== At4g12340, AT4g12340/T4C9_180, Arabidopsis thaliana ==

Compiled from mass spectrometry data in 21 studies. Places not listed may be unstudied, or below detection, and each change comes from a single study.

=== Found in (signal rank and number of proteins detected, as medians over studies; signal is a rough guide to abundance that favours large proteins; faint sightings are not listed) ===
- mature pollen: no. 1200 of 3700 (1 study)
- cultured cells: no. 1600 of 4700 (2 studies, 1500 to 1800)
- seedling: no. 1800 of 5400 (5 studies, 1600 to 2800)
- embryo: no. 1000 of 1900 (1 study)
- shoot: no. 2200 of 6100 (2 studies)
- cell suspension culture: no. 2100 of 4800 (1 study)
- root: no. 3100 of 7600 (3 studies, 2200 to 3700)
- leaf: no. 2100 of 3300 (2 studies, 1900 to 2200)
- whole plant: no. 2800 of 5600 (4 studies, 2100 to 4500)
- seed: no. 5400 of 7800 (1 study)

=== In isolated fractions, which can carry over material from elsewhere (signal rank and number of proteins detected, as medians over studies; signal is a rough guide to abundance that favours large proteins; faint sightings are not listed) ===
- root, plasma membrane: no. 1400 of 4800 (1 study)

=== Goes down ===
- carbon starvation vs control with carbon [Arabidopsis thaliana Col-0 plants]: 1.8x (n=4)
- carbon starvation vs control with carbon, in atg5 knockout [Arabidopsis thaliana plants]: 1.5x (n=4)
- carbon starvation vs control with carbon, in atg7 knockout [Arabidopsis thaliana plants]: 1.9x (n=4)
- carbon starvation vs control with carbon, in atg8 nine-gene mutant [Arabidopsis thaliana plants]: 1.8x (n=4)

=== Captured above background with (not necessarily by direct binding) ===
- mRACE pull-down of MTF-labelled mitochondria vs wild-type negative control, root cultures [mRACE affinity purifications from Arabidopsis thaliana root cultures]: 2.1x (n=3)